**LOC100799564, Ferredoxin thioredoxin reductase alpha chain domain-containing protein, Glycine max**

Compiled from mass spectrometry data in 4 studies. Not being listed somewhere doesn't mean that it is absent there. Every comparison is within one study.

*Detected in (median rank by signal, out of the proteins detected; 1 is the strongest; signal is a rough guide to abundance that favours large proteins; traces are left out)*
leaf: rank 730 of 4000 (2 studies, 460 to 1000)
leaf (Glycine max with Tetranychus urticae): rank 420 of 840 (1 study)
alternative protein food: rank 2200 of 4300 (1 study)
seed: rank 2000 of 3500 (1 study)